## yvyI Putative mannose-6-phosphate isomerase YvyI, Bacillus subtilis

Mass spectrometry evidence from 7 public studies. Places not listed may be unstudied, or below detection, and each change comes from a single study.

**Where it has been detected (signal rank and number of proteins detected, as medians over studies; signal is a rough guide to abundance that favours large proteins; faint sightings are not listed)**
- spores and germinating cells	no. 800 of 1500 (1 study)
- cultured cells	no. 1000 of 1800 (4 studies, 910 to 1500)
- pellicle biofilm	no. 1300 of 2500 (1 study)

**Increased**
- 3% ethanol (60 min) vs untreated, in Bacillus subtilis PY79 wild-type cells: 2.9x (n=3)
- 3% ethanol (60 min) vs untreated, in stressosome deletion strain, in Bacillus subtilis PY79 cells with clean deletion of rsbRA-rsbS and all other stressosome components: 5.5x (n=3)
- 3% ethanol (60 min) vs untreated, in rsbRA/rsbS stop-codon strain, in Bacillus subtilis PY79 cells with stop codons in rsbRA and rsbS and deletion of other stressosome components: 6.1x (n=3)
- transition phase vs late exponential phase, wild type, in Bacillus subtilis 168 cells grown in LB: 1.6x (n=4)
- transition phase vs late exponential phase, ymcA deletion, in Bacillus subtilis 168 cells grown in LB: 2.4x (n=4)
- transition phase vs late exponential phase, (p)ppGpp0 mutant, in Bacillus subtilis 168 cells grown in LB: 2.5x (n=4)
- transition phase vs late exponential phase, (p)ppGpp0 ymcA double mutant, in Bacillus subtilis 168 cells grown in LB: 2.3x (n=4)

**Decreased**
- rosA deletion vs wild type, in Bacillus subtilis cells grown in LB to mid-exponential phase: 1.7x (n=3)
- stressosome component deletion vs wild type, untreated, in Bacillus subtilis PY79 cells with clean deletion of rsbRA-rsbS and all other stressosome components vs Bacillus subtilis PY79 wild-type cells: 1.7x (n=3)
- ymcA deletion vs (p)ppGpp0 parent, late exponential phase, in Bacillus subtilis 168 cells grown in LB: 1.5x (n=4)
- 20 h vs 8 h of biofilm growth, in pellicle biofilm of Bacillus subtilis NCIB 3610: 1.9x (n=3)